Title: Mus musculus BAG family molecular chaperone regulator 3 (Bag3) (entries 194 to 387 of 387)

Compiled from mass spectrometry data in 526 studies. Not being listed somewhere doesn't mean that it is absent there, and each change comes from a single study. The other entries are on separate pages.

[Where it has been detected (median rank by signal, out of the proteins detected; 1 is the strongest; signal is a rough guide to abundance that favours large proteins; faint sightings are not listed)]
- T cells; no. 5200 of 7400 (1 study)

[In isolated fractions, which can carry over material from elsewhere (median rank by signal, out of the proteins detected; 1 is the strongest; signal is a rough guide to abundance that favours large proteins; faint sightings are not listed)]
- RAW264.7 cells, phagosomes; no. 55 of 2800 (1 study)
- heart, decellularized extracellular matrix; no. 210 of 2600 (1 study)
- primary myoblasts, cytoplasm; no. 270 of 3800 (1 study)
- triceps brachii muscle, soluble fraction; no. 120 of 720 (1 study)
- skeletal muscle, insoluble fraction; no. 210 of 1800 (1 study)
- astrocytes, culture medium; no. 320 of 3400 (1 study)
- prostate dorsolateral lobe, extracellular matrix; no. 210 of 1200 (1 study)
- skeletal muscle, soluble fraction; no. 410 of 3100 (1 study)
- spinal cord, insoluble fraction; no. 520 of 3800 (1 study)
- skeletal muscle, myofibrillar fraction; no. 290 of 1100 (1 study)
- heart, membranes; no. 650 of 4900 (1 study)
- MC38 cells, culture medium; no. 430 of 1800 (1 study)
- fibroblasts, culture medium; no. 470 of 1900 (2 studies, 430 to 510)
- gonadal white adipocytes, culture medium; no. 890 of 6900 (1 study)
- liver, extracellular matrix; no. 580 of 2800 (1 study)
- B16-F1R2 cells, extracellular vesicles; no. 440 of 1500 (1 study)
- liver, nuclear extract; no. 940 of 6500 (1 study)
- liver, membranes; no. 680 of 3500 (1 study)
- gastrocnemius muscle, soluble fraction; no. 830 of 4300 (1 study)
- mesothelial cells, cytosol; no. 850 of 4200 (1 study)
- E0771 LM2 cells, plasma membrane; no. 810 of 3300 (1 study)
- lung, nuclear extract; no. 1300 of 7400 (1 study)
- liver, post-nuclear supernatant; no. 990 of 3800 (1 study)
- C2C12 cells, cytoplasm; no. 1700 of 6900 (1 study)
- liver, cytoplasm; no. 1700 of 6600 (1 study)
- bone marrow, cytoplasm; no. 2100 of 7300 (1 study)

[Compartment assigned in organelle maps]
- cytoplasm; liver

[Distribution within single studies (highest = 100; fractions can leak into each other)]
- liver 100, brain 40, kidney 35
- blastocyst 100, morula 33, 8-cell embryo 18, 4-cell embryo 14, down to late 2-cell embryo 13
- muscle-tendon junction 100, skeletal muscle 83, tendon 26
- cultured microglia 100, microglia 27, BV-2 cells 9
- liver 100, brain 34, kidney 30
- heart 100, skeletal muscle 50, liver 18, subcutaneous white adipose tissue 13, down to bone marrow 2
- sciatic nerve 100, dorsal root ganglion 49, paw skin 41, dorsal spinal cord 10
- fractions of 4T1 cells: large extracellular vesicles 100, 2800 g pellet 88, motile vesicles 57, blebbisomes 45, down to small extracellular vesicles 39

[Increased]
- secreted proteins in concentrated culture supernatant of mouse 9091 pancreatic cancer cells | trametinib plus nintedanib (7 days) vs untreated | 1.6-fold (n=3)
- blastocysts from C57BL/6J female x PWK/PhJ male mice, cultured in vitro from 8-cell embryos vs full-grown oocytes of C57BL/6J female mice | blastocyst vs full-grown oocyte | quantified only in Blastocyst (n=2)
- brain of C57BL/6J mice | 4 weeks vs 1 week of age | 1.8-fold (n=9)
- brown adipose tissue of mice | Emc3 knockout vs floxed control | 2.1-fold (n=3)
- primary CD4+ T cells from mice transduced with an empty vector | CD3/CD28 activation for 24 h vs non-stimulated, empty vector | 1.7-fold (n=4)
- primary CD4+ T cells from mice transduced with an empty vector | CD3/CD28 activation for 48 h vs non-stimulated, empty vector | 2.5-fold (n=4)
- mouse CD8 T cells activated and expanded in culture for 8 days | Dot1l knockout vs wild type | 2-fold (n=4)
- mouse CD8 T cells activated and expanded in culture for 8 days | SGC-0946 vs DMSO | 2.3-fold (n=4)
- CD8+ T cells from wild-type mice | CD3/CD28 stimulation for 48 h vs not stimulated, Foxk1 knockout | 3.3-fold (n=4)
- EpCAM+ colonic epithelial cells sorted from distal colon of C57BL/6 mice | wild-type C. rodentium-attached cells (6 dpi) vs uninfected | 1.4-fold (n=3)
- EpCAM+ colonic epithelial cells sorted from distal colon of C57BL/6 mice | CRM12 C. rodentium-attached cells (6 dpi) vs uninfected | 1.4-fold (n=3)
- immortalized mouse embryonic fibroblasts | Clpp knockout vs control, both with non-targeting siRNA | 1.6-fold (n=3)
- immortalized mouse embryonic fibroblasts | Clpp knockout plus Lonp1 knockdown vs control | 1.8-fold (n=3)
- mouse embryonic stem cell lines cultured in 2i medium without feeders | NOD vs B6 strain background | 1.6-fold (n=9)
- 46C mouse embryonic stem cells | 2i + LIF medium vs serum + LIF medium | 2.3-fold (n=2)
- mouse CCE embryonic stem cells | Lsd1 knockout vs wild type | 2-fold (n=4)
- mouse embryonic stem cell-derived gastruloids | 48 h vs 0 h | 1.6-fold (n=3)
- hippocampus of adult male C57BL/6N mice | pilocarpine-induced status epilepticus vs mock treatment, both 24 h after, diazepam given to both | 1.3-fold (n=4)
- inguinal white adipose tissue of adult male C57BL/6J mice | high-fat diet-induced obesity vs chow-fed control | 2.9-fold (n=5)
- intestinal epithelial cells isolated from the colon of mice | wild-type Citrobacter rodentium infection vs uninfected | 1.5-fold (n=2)
- cultured mouse keratinocytes co-cultured with dermal fibroblasts | Foxn1 overexpression vs GFP control, both in normoxia | 1.7-fold
- cultured mouse keratinocytes co-cultured with dermal fibroblasts | Foxn1 overexpression vs GFP control, both in hypoxia | 1.5-fold
- kidney of male mice | ischemia-reperfusion injury vs sham, both on control diet | 1.7-fold (n=3)
- whole lenses of postnatal day 1 C57BL/6J mice | K6W-Ub transgenic vs wild type, at postnatal day 1 | 2.4-fold (n=3)
- whole lenses of postnatal day 30 C57BL/6J mice vs whole lenses of postnatal day 1 C57BL/6J mice | postnatal day 30 vs postnatal day 1, wild type | 2.1-fold (n=3)
- liver of C57BL/6J mice | 4 weeks vs 1 week of age | 2.2-fold (n=10)
- livers of adult female mice after 24 h fasting | hepatocyte Tsc1 knockout with RagA GTP vs wild type | 1.4-fold (n=4)
- cytoplasmic fraction of livers from 3-month-old C57BL/6 mice | hepatocyte-specific Atg7 knockout vs control | 1.9-fold
- cultured primary mouse mast cells | IL-4 vs untreated | 1.6-fold (n=4)
- cultured primary mouse mast cells | IgE and IL-4 vs untreated | 1.6-fold (n=4)
- cultured primary mouse mast cells | IL-4 and IL-33 vs untreated | 2.1-fold (n=4)
- cultured primary mouse mast cells | IgE, IL-4 and IL-33 vs untreated | 1.7-fold (n=4)
- mouse embryonic fibroblast (MEF) cells | osmotic stress (sucrose 450 mosm/L, 24 h) vs control medium, both mock transfected | 1.5-fold (n=5)
- SILAC heavy-labelled mouse MIN6 insulinoma cells | lean-mouse adipocyte EVs (ultracentrifugation) vs vehicle | 2.1-fold (n=4)
- SILAC heavy-labelled mouse MIN6 insulinoma cells | obese-mouse adipocyte EVs (ultracentrifugation) vs vehicle | 2-fold (n=4)
- mouse oocytes and preimplantation embryos | morula vs 8-cell embryo | 1.8-fold (n=3)
- MutuDC dendritic cell line from mouse | CpG vs mock | 1.7-fold (n=3)
- pancreatic islets of female mice | beta-cell Vps41 knockout vs floxed control | 2.5-fold (n=3)
- RAW264.7-Dox-Cas9 mouse macrophage cells with Cas9 induced by doxycycline | Psmb7 knockout vs ROSA control knockout, untreated | 2.1-fold (n=3)
- RAW264.7-Dox-Cas9 mouse macrophage cells with Cas9 induced by doxycycline | Psmb7 knockout vs ROSA control knockout, both stimulated with LPS | 2.1-fold (n=3)
- sorted male germ cells from mouse testis | round spermatids vs late diplotene spermatocytes | 2.6-fold (n=3)
- sciatic nerve of C57BL/6J mice | 14-week-old vs 4-week-old females | 1.6-fold (n=3)
- soleus muscle of adult male C57BL/6J mice | hypergravity (3 g) vs normal gravity (1 g) | 1.7-fold (n=5)
- sorted male germ cells from mouse testis | early pachytene vs zygotene spermatocytes | 2.5-fold (n=3)
- superior mesenteric artery of 14-week-old mice | smooth muscle-specific LRP1 knockout vs wild type | 1.9-fold (n=4)
- in vitro polarised CD4+ T cells from spleen and lymph nodes of mice | pathogenic Th2 (TSLP + anti-GITR) vs classical Th2 polarisation, in HDAC1 knockout cells | 1.4-fold (n=4)

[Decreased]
- aorta segments of adult male Apoe-/- mice | angiotensin II infusion vs saline | 1.5-fold (n=48)
- aorta segments of adult male Ldlr-/- mice | angiotensin II infusion vs saline | 1.6-fold (n=48)
- decellularized extracellular matrix of colon from mice | DSS colitis day 10 vs healthy | 2.1-fold (n=5)
- decellularized extracellular matrix of colon from mice | DSS colitis day 80 vs healthy | 2-fold (n=5)
- in vitro activated cytotoxic T lymphocytes from mouse, maintained in IL-2 | cycloheximide vs none, during 4.5 h anti-CD3 restimulation, Usp30 knockout | 1.8-fold (n=4)
- mouse embryonic fibroblasts and early iPSC colonies during reprogramming with Yamanaka factors | day 3 vs day 0 of reprogramming, wild-type | 2.8-fold (n=3)
- mouse embryonic stem cells (E14TG2a) differentiated towards epiblast-like cells | 48 h of epiblast-like cell induction vs untreated | 2.2-fold (n=4)
- mouse embryonic stem cells (E14TG2a) differentiated towards epiblast-like cells | 72 h of epiblast-like cell induction vs untreated | 2.9-fold (n=4)
- mouse E14Tg2a embryonic stem cells | serum/LIF steady state vs 2iL ground state | 3.1-fold (n=3)
- mouse E14Tg2a embryonic stem cells | epiblast-like stem cells (72 h) vs 2iL ground state | 3.1-fold (n=3)
- mouse E14Tg2a embryonic stem cells | 2iL to serum/LIF for 1 day vs 2iL | 2-fold (n=3)
- mouse E14Tg2a embryonic stem cells | 2iL to serum/LIF for 3 days vs 2iL | 3.7-fold (n=3)
- mouse E14Tg2a embryonic stem cells | 2iL to serum/LIF for 7 days vs 2iL | 3.6-fold (n=3)
- mouse CCE embryonic stem cells | wild-type LSD1 rescue vs Lsd1 knockout | 1.8-fold (n=4)
- mouse CCE embryonic stem cells | catalytic-mutant LSD1 (A540E/K662A) rescue vs Lsd1 knockout | 1.8-fold (n=4)
- epiblast-like cells differentiated for 48 h from mouse J1 embryonic stem cells vs naive mouse J1 embryonic stem cells cultured in 2i/LIF | epiblast-like cells (48 h differentiation) vs naive embryonic stem cells, both wild type | 1.6-fold (n=3)
- mouse embryonic stem cell-derived gastruloids | 120 h vs 0 h | 1.7-fold (n=3)
- ultrapure mitochondria isolated from hearts of 17-week-old mice | Ssbp1 knockout vs control | 1.6-fold (n=5)
- heart tissue of mice | heterozygous Chchd10 mutant knock-in vs wild type | 1.3-fold (n=4)
- hypothalamus of male diet-induced obese C57BL/6J mice | GLP-1RA/tesaglitazar conjugate vs vehicle | 1.6-fold (n=5)
- mouse NIH-3T3 fibroblasts | valinomycin with oleic acid vs valinomycin alone | 1.7-fold (n=3)
- primary hepatocytes isolated from liver of adult male C57BL/6NTac mice and 2D-cultured vs liver of adult male C57BL/6NTac mice | 24 h 2D culture of primary hepatocytes vs whole liver | 2.3-fold (n=8)
- phagosomes isolated from RAW264.7 mouse macrophages | IFN-γ activation vs resting | 3.3-fold (n=3)

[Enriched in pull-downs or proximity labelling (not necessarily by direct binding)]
- APEX2 proximity-labelling streptavidin pull-downs from mouse C2C12 myoblasts | Twinkle-K320E-APEX2 vs empty vector | 5.4-fold (n=3)
- BiCAP GFP-trap pull-downs of FAM134B1-Venus fragment complexes from C2C12 myotubes | doxycycline-induced V2 complementation vs no doxycycline | 2.1-fold (n=4)
- BiCAP GFP-trap pull-downs of FAM134B1-Venus fragment complexes from C2C12 myotubes | FAM134B1/FAM134B2 complex pull-down vs uninduced control | 2.3-fold (n=4)
- pull-downs with recombinant human FLNc domains from lysates of differentiated mouse C2 myotubes | FLNc d18-21 pull-down vs FLNc d1-3 pull-down | 9.9-fold (n=5)
- affinity pull-downs from cultured mouse cells | wild-type bait pull-down vs control pull-down | 3.8-fold (n=3)
- affinity pull-downs from cultured mouse cells | TUBA4A pull-down vs GFP alone | 3.5-fold (n=8)
- streptavidin pull-downs from L3-L5 dorsal root ganglia of adult mice fed biotin water | Advillin-Cre TurboID vs Cre-negative control, both given biotin water | 5-fold (n=8)
- anti-FLAG pull-downs from Atg7 knockout mouse embryonic fibroblasts | ATG7(2) pull-down vs empty vector pull-down | 2.3-fold (n=3)
- streptavidin pull-downs from mouse embryonic stem cells stably expressing BirA* fusion proteins | BirA*-LSD1 pull-down vs BirA*-NLS, retinoic acid for 24 h | 2.4-fold (n=4)
- anti-FLAG pull-downs from Eif4a2-knockout mouse embryonic stem cells | FLAG-Eif4a2 PTC pull-down vs empty FLAG vector | quantified only in Eif4a2 PTC (n=3)
- anti-KLF5 and control IgG immunoprecipitations from mouse E14 embryonic stem cells | KLF5 antibody pull-down vs IgG control | 2.9-fold (n=3)
- anti-HDAC6 pull-downs from mouse fibroblast cells | HDAC6 pull-down in wild-type vs HDAC6 knockout cells, both treated with cytochalasin D | 9.8-fold (n=3)
- anti-HDAC6 pull-downs from mouse fibroblast cells | HDAC6 pull-down in wild-type vs HDAC6 knockout cells, both unstressed | 2.8-fold (n=3)
- streptavidin pull-downs of biotinylated proteins from mouse im-PSC-C2 pancreatic fibroblasts | BirA*-TRIP6 proximity labelling vs BirA* alone | quantified only in TRIP6 bait (n=3)
- GST pull-downs from nuclear extracts of livers of adult male C57BL/6N mice | GST-Zfp697 pull-down vs GST alone | 2.2-fold (n=3)
- anti-HA pull-downs from mouse N2a cells stably expressing HA-FLAG-tagged proteins | HA-FLAG-CCNF pull-down vs HA-FLAG-TBC1D7 pull-down | 3.8-fold (n=3)
- streptavidin pull-downs from plantar paw skin of adult mice fed biotin water | Advillin-Cre TurboID vs Cre-negative control, both given biotin water | 3-fold (n=9)

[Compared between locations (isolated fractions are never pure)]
- extracellular vesicles from mouse 4T1 breast cancer cells | MoVes vs small EVs | 1.6-fold higher (n=3)
- extracellular vesicles from mouse 4T1 breast cancer cells | MoVes vs large EVs | 2-fold lower (n=3)
- Mus musculus | isolated brain endothelial cells vs full brain tissue | 3.7-fold higher (n=4)
- Mus musculus | cerebellum vs frontal cortex | 3.1-fold higher (n=8)
- Mus musculus | dorsal spinal cord vs dorsal root ganglia | 4.6-fold lower (n=6)
- Mus musculus | cranial vs spinal motor neurons, both untreated at 0 h | 3.1-fold higher (n=2)
- FACS-sorted cells from mouse embryonic stem cell-derived gastruloids | BFP-positive vs reporter-negative cells | 2.3-fold higher (n=3)
- Mus musculus nuclear extract | kidney vs liver, ZT4 | 6-fold lower (n=3)
- Mus musculus nuclear extract | kidney vs liver, ZT7 | 8.7-fold lower (n=3)
- Mus musculus nuclear extract | kidney vs liver, ZT10 | 15-fold lower (n=3)
- Mus musculus | liver vs brain | 2.5-fold higher (n=2)
- Mus musculus | liver vs brain | 2.9-fold higher (n=2)
- Mus musculus nuclear extract | lung vs liver, ZT7 | 1.9-fold lower (n=3)
- myosin-heavy-chain-immunolabeled, laser-microdissected skeletal muscle fibers from soleus and tibialis anterior of wild-type mice | type IIb vs type I fibers | 2.4-fold lower (n=15)
- myosin-heavy-chain-immunolabeled, laser-microdissected skeletal muscle fibers from soleus and tibialis anterior of wild-type mice | type IIx vs type I fibers | 1.7-fold lower (n=13)
- soleus muscle of mice, dissected into parts | tendon vs central muscle | 2.9-fold lower (n=4)
- soleus muscle of mice, dissected into parts | tendon vs muscle-tendon junction | 3.4-fold lower (n=4)

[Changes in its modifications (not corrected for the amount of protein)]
- S117 phosphorylation (Q9JLV1): liver of mice | long-acting glucagon analogue vs vehicle, wild type on high-fat diet | 5.4-fold lower (n=4)
- S138 phosphorylation (Q9JLV1): hippocampus of adult male C57BL/6N mice | pilocarpine-induced status epilepticus vs mock treatment, both 24 h after, diazepam given to both | 1.9-fold higher (n=4)
- S179 phosphorylation (Q9JLV1): 3T3-L1 adipocytes differentiated in culture from fibroblasts | BCNU and auranofin (2 h) vs untreated, both stimulated with insulin | 1.6-fold lower (n=4)
- S179 phosphorylation (Q9JLV1): mouse 3T3-L1 adipocytes differentiated in culture | chronic insulin vs untreated, both insulin-stimulated | 2.5-fold higher (n=4)
- S179 phosphorylation (Q9JLV1): mouse embryonic stem cells (E14TG2a) differentiated towards epiblast-like cells | 72 h of epiblast-like cell induction vs untreated | 3.5-fold lower (n=4)
- S179 phosphorylation (Q9JLV1): Erk1-knockout, Erk2-null mouse embryonic stem cells expressing analogue-sensitive Erk2 Q103A and inducible cRAF-ErT2 | 4OHT induction of cRAF-ErT2 (2 h) vs non-induced, both with DMSO | 1.5-fold lower (n=3)
- S179 phosphorylation (Q9JLV1): hippocampus of adult male C57BL/6N mice | pilocarpine-induced status epilepticus vs mock treatment, both 24 h after, diazepam given to both | 1.5-fold higher (n=4)
- S179 phosphorylation (Q9JLV1): quiescent primary lung fibroblasts from mice, grown to confluence in culture | 32 °C vs 37 °C, both in 350 mOsm/l medium | 1.5-fold higher (n=2)
- S201 phosphorylation (Q9JLV1): mouse embryonic stem cells (E14TG2a) differentiated towards epiblast-like cells | 72 h of epiblast-like cell induction vs untreated | 3.4-fold lower (n=4)
- S270 phosphorylation (Q9JLV1): 3T3-L1 adipocytes differentiated in culture from fibroblasts | BCNU and auranofin (2 h) vs untreated, both without insulin | 1.7-fold lower (n=4)
- S270 phosphorylation (Q9JLV1): 3T3-L1 adipocytes differentiated in culture from fibroblasts | BCNU and auranofin (2 h) vs untreated, both stimulated with insulin | 2.2-fold lower (n=4)
- S270 phosphorylation (Q9JLV1): cortex of 4-6 week-old mice | TrkC D240A;D242A knock-in vs wild type | 1.4-fold higher (n=4)
- S270 phosphorylation (Q9JLV1): left ventricle tissue of adult mice | enalapril and metoprolol vs saline, in sham-operated mice | 2.7-fold higher (n=6)
- S270 phosphorylation (Q9JLV1): mouse NIH3T3 cell clones stably expressing human Erk1 | day 3 vs day 1 after plating, Erk1 R84H | 6.5-fold lower (n=3)
- S270 and/or S274 phosphorylation (Q9JLV1): mouse 3T3-L1 adipocytes differentiated in culture | insulin (100 nM, 10 min) vs no insulin, in control cells | 1.6-fold lower (n=6)
- S270 and/or S274 phosphorylation (Q9JLV1): mouse 3T3-L1 adipocytes differentiated in culture | insulin (100 nM, 10 min) vs no insulin, in antimycin A-treated cells | 1.6-fold lower (n=4)
- S270 and/or S274 phosphorylation (Q9JLV1): mouse 3T3-L1 adipocytes differentiated in culture | chronic insulin vs untreated, both insulin-stimulated | 3-fold higher (n=4)
- S270 and/or S274 phosphorylation (Q9JLV1): mouse 3T3-L1 adipocytes differentiated in culture | dexamethasone vs untreated, both unstimulated | 2-fold lower (n=4)
- S270 and/or S274 phosphorylation (Q9JLV1): mouse embryonic stem cells (E14TG2a) differentiated towards epiblast-like cells | 72 h of epiblast-like cell induction vs untreated | 3.3-fold lower (n=4)
- S270 and/or S274 phosphorylation (Q9JLV1): hearts of 15-week-old male FVB mice | ErbB2 knock-in with ERRα knockout vs wild type | quantified only in Wild type (n=5)
- S274 phosphorylation (Q9JLV1): 3T3-L1 adipocytes differentiated in culture from fibroblasts | BCNU and auranofin (2 h) vs untreated, both without insulin | 1.7-fold lower (n=4)
- S274 phosphorylation (Q9JLV1): 3T3-L1 adipocytes differentiated in culture from fibroblasts | BCNU and auranofin (2 h) vs untreated, both stimulated with insulin | 2.2-fold lower (n=4)
- S274 phosphorylation (Q9JLV1): ULK1/ULK2 double knockout mouse embryonic fibroblasts | HBSS starvation (1 h) vs fed DMEM, in ULK1-re-expressing cells | 1.6-fold higher (n=5)
- S274 phosphorylation (Q9JLV1): Erk1-knockout, Erk2-null mouse embryonic stem cells expressing analogue-sensitive Erk2 Q103A and inducible cRAF-ErT2 | 4OHT induction of cRAF-ErT2 (2 h) vs non-induced, both with DMSO | 1.6-fold lower (n=3)
- S274 phosphorylation (Q9JLV1): quiescent primary lung fibroblasts from mice, grown to confluence in culture | 32 °C vs 37 °C, both in 350 mOsm/l medium | 1.6-fold higher (n=2)
- S281 phosphorylation (Q9JLV1): hippocampus of adult male C57BL/6N mice | pilocarpine-induced status epilepticus vs mock treatment, both 24 h after, diazepam given to both | 1.7-fold higher (n=4)
- S285 phosphorylation (Q9JLV1): hippocampus of adult male C57BL/6N mice | pilocarpine-induced status epilepticus vs mock treatment, both 24 h after, diazepam given to both | 1.7-fold higher (n=4)
- S297 phosphorylation (Q9JLV1): mouse embryonic stem cells (E14TG2a) differentiated towards epiblast-like cells | 72 h of epiblast-like cell induction vs untreated | 3.8-fold lower (n=4)
- S297 phosphorylation (Q9JLV1): muscle bundles of mice | compound 258 (2 h) vs vehicle (2 h) | 3.2-fold lower (n=5)
- S297 phosphorylation (Q9JLV1): muscle bundles of mice | compound 258 (30 min) vs vehicle (30 min) | 4-fold lower (n=5)
- S297 phosphorylation (Q9JLV1): mouse NIH3T3 cell clones stably expressing human Erk1 | day 3 vs day 1 after plating, wild-type Erk1 | 5.1-fold lower (n=3)
- S297 phosphorylation (Q9JLV1): mouse NIH3T3 cell clones stably expressing human Erk1 | day 3 vs day 1 after plating, Erk1 R84S | 3.3-fold lower (n=3)
- S297 phosphorylation (Q9JLV1): mouse NMuMG mammary epithelial cells stably expressing the indicated construct | Fgfr2 lacking exon 18 fused to Bicc1 vs full-length Fgfr2 fused to Bicc1 | 1.7-fold higher (n=3)
- S357 phosphorylation (Q9JLV1): ULK1/ULK2 double knockout mouse embryonic fibroblasts | HBSS starvation (1 h) vs fed DMEM, in ULK1-re-expressing cells | 1.8-fold higher (n=5)
- S360 phosphorylation (Q9JLV1): ULK1/ULK2 double knockout mouse embryonic fibroblasts | HBSS starvation (1 h) vs fed DMEM, in ULK1-re-expressing cells | 2-fold higher (n=5)
- S360 phosphorylation (Q9JLV1): hippocampus of adult male C57BL/6N mice | pilocarpine-induced status epilepticus vs mock treatment, both 24 h after, diazepam given to both | 2.1-fold higher (n=4)
- S360 phosphorylation (Q9JLV1): mouse NMuMG mammary epithelial cells stably expressing the indicated construct | Fgfr2 lacking exon 18 fused to Bicc1 vs full-length Fgfr2 fused to Bicc1 | 1.7-fold higher (n=3)
- S380 phosphorylation (Q9JLV1): mouse 3T3-L1 adipocytes differentiated in culture | insulin (100 nM, 10 min) vs no insulin, in MPQ-treated cells | 1.9-fold higher (n=4)
- S380 phosphorylation (Q9JLV1): mouse embryonic stem cells (E14TG2a) differentiated towards epiblast-like cells | 72 h of epiblast-like cell induction vs untreated | 4-fold lower (n=4)
- S380 phosphorylation (Q9JLV1): mouse NIH3T3 cell clones stably expressing human Erk1 | BVD-523 vs no inhibitor, Erk1 R84S, day 3 | 2.2-fold lower (n=3)
- S382 phosphorylation (Q9JLV1): mouse embryonic stem cells (E14TG2a) differentiated towards epiblast-like cells | 72 h of epiblast-like cell induction vs untreated | 3.8-fold lower (n=4)
- S390 phosphorylation (Q9JLV1): mouse embryonic stem cells (E14TG2a) differentiated towards epiblast-like cells | 72 h of epiblast-like cell induction vs untreated | 4-fold lower (n=4)
- S404 phosphorylation (Q9JLV1): mouse 3T3-L1 adipocytes differentiated in culture | insulin (100 nM, 10 min) vs no insulin, in MPQ-treated cells | 1.6-fold higher (n=4)
- S404 phosphorylation (Q9JLV1): mouse 3T3-L1 adipocytes differentiated in culture | chronic insulin vs untreated, both insulin-stimulated | 1.8-fold higher (n=4)
- S404 phosphorylation (Q9JLV1): mouse embryonic stem cells (E14TG2a) differentiated towards epiblast-like cells | 72 h of epiblast-like cell induction vs untreated | 4.8-fold lower (n=4)
- S404 phosphorylation (Q9JLV1): quiescent primary lung fibroblasts from mice, grown to confluence in culture | 32 °C vs 37 °C, both in 350 mOsm/l medium | 1.4-fold lower (n=2)
- S404 phosphorylation (Q9JLV1): mouse NIH3T3 cell clones stably expressing human Erk1 | day 3 vs day 1 after plating, Erk1 R84H | 2.3-fold lower (n=3)
- T291 phosphorylation (Q9JLV1): mouse embryonic stem cells (E14TG2a) differentiated towards epiblast-like cells | 72 h of epiblast-like cell induction vs untreated | 3-fold lower (n=4)
- T291 phosphorylation (Q9JLV1): muscle bundles of mice | compound 258 (30 min) vs vehicle (30 min) | 4-fold lower (n=5)
- T291 phosphorylation (Q9JLV1): mouse NIH3T3 cell clones stably expressing human Erk1 | day 3 vs day 1 after plating, Erk1 R84S | 3.4-fold lower (n=3)
- T291 and/or S297 phosphorylation (Q9JLV1): mouse 3T3-L1 adipocytes differentiated in culture | chronic insulin vs untreated, both insulin-stimulated | 2.2-fold higher (n=4)
- T420 phosphorylation (Q9JLV1): ULK1/ULK2 double knockout mouse embryonic fibroblasts | HBSS starvation (1 h) vs fed DMEM, in ULK1-re-expressing cells | 2-fold higher (n=5)
- T560 phosphorylation (Q9JLV1): mouse 3T3-L1 adipocytes differentiated in culture | chronic insulin vs untreated, both insulin-stimulated | 1.7-fold higher (n=4)
- T560 phosphorylation (Q9JLV1): hearts of 15-week-old male FVB mice | ErbB2 knock-in with ERRα knockout vs wild type | quantified only in KI:KO (n=5)
- Y246 phosphotyrosine (Q9JLV1): mouse NMuMG mammary epithelial cells stably expressing the indicated construct | Fgfr2 lacking exon 18 vs full-length Fgfr2 | 3.8-fold higher (n=3)